Title: Sorting nexin (SH3PX1), Drosophila melanogaster

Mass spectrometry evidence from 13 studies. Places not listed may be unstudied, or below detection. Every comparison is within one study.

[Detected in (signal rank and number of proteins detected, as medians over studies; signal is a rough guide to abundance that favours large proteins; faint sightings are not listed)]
- prepupa  rank 1100 of 6900 (1 study)
- S2R+ cells  rank 1000 of 4200 (1 study)
- testis  rank 1300 of 5700 (1 study)
- midgut  rank 790 of 1900 (2 studies, 740 to 830)
- head  rank 1900 of 5300 (3 studies, 830 to 2000)
- larva  rank 1800 of 5100 (2 studies, 1500 to 2200)
- whole body  rank 1900 of 4900 (2 studies, 1700 to 2100)

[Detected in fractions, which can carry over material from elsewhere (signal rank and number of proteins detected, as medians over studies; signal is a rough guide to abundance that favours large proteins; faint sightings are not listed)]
- L2-4 cells, final pellet  rank 570 of 3300 (1 study)
- L2-4 cells, membranes  rank 1200 of 3900 (1 study)

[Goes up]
- POLγ exonuclease-deficient mtDNA mutator vs tamas wild-type control — fat body of third instar Drosophila melanogaster larvae — 1.5x (n=4)

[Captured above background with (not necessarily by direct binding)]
- formaldehyde crosslinked vs non-crosslinked — oligo-dT polyA+ RNA pull-downs from Drosophila S2 cells — 8.8x (n=3)
- double-stranded ISD vs single-stranded ISD DNA — nucleic acid affinity pull-downs from lysates of Drosophila melanogaster S2 cells — 2.3x (n=3)